== VIT_01s0026g00220 aldehyde dehydrogenase (NAD(+)), Vitis vinifera [F6HPN2] ==

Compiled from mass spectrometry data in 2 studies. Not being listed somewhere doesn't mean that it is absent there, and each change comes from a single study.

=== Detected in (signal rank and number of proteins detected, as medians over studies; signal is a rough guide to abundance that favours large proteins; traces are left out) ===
* leaf petiole (Vitis vinifera with Grapevine red blotch virus); #310 of 4000 (1 study)
* young leaf (Vitis vinifera with Grapevine red blotch virus); #310 of 2400 (1 study)
* leaf petiole; #400 of 3900 (1 study)
* young leaf; #410 of 2400 (1 study)
* leaf; #510 of 2900 (1 study)
* leaf (Vitis vinifera with Grapevine red blotch virus); #640 of 3000 (1 study)
* berry mesocarp; #830 of 1400 (1 study)

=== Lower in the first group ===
* veraison vs pre-veraison, in berry mesocarp of Niagara Rosada grapevine: quantified only in Pre-veraison (n=3)
* post-veraison vs pre-veraison, in berry mesocarp of Niagara Rosada grapevine: quantified only in Pre-veraison (n=3)